Plekhd1 (Pleckstrin homology domain-containing family D member 1), Rattus norvegicus

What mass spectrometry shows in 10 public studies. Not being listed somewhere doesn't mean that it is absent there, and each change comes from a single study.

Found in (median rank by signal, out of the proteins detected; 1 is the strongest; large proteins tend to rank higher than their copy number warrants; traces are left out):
- cerebellar white matter	rank 1300 of 4900 (1 study)
- cerebellum molecular layer	rank 1600 of 5100 (1 study)
- spinal cord	rank 2400 of 6200 (3 studies, 1200 to 3000)
- lateral septum	rank 1900 of 3800 (1 study)
- trigeminal ganglion	rank 2300 of 4800 (1 study)
- hippocampus	rank 3400 of 7300 (2 studies, 3300 to 3500)

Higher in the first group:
- Staufen2 knockdown vs control shRNA, in cultured cortical neurons of rat: 1.8× (n=4)
- NHE6 knockout vs wild type, in hippocampus of 8.5-month-old male rats: 1.5× (n=7)

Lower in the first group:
- thapsigargin 200 nM (24 h) vs untreated, in rat INS-1E insulinoma cells: 1.4× (n=2)